## Pseudomonas putida Glutamate / aspartate ABC transporter-ATP binding subunit (gltL) [Q88NY5]

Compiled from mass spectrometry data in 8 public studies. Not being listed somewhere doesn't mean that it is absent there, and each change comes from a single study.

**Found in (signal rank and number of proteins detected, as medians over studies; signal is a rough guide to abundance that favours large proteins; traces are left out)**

* cultured cells  no. 830 of 2100 (8 studies, middle half 700 to 960)

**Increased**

* isoprenol vs no isoprenol [Pseudomonas putida KT2440 strain HGL0496 cultured in M9 glucose medium]: 2.6× (n=3)
* isoprenol vs no isoprenol [Pseudomonas putida KT2440 strain HGL0500 cultured in M9 glucose medium]: 6.4× (n=3)
* isoprenol vs no isoprenol [Pseudomonas putida KT2440 strain HGL0638 cultured in M9 glucose medium]: 2.3× (n=3)

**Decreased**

* p-coumarate added to D-alanine and L-malate vs D-alanine and L-malate alone [engineered Pseudomonas putida KT2440 strain grown in M9 minimal medium]: 1.6× (n=3)